Title: ribD – Riboflavin biosynthesis protein RibD, Cupriavidus metallidurans

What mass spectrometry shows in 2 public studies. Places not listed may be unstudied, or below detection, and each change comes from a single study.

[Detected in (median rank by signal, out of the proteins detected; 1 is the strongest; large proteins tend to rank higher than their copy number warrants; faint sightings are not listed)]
- cultured cells | rank 730 of 1900 (2 studies, 440 to 1000)

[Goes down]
- copper (5 days) vs untreated [Cupriavidus metallidurans CH34 cells in mineral water]: 2.2x (n=3)
- copper ions (2 days) vs untreated [Cupriavidus metallidurans CH34 cells in mineral water]: 4x (n=3)
- copper ions (3 days) vs untreated [Cupriavidus metallidurans CH34 cells in mineral water]: 2.5x (n=3)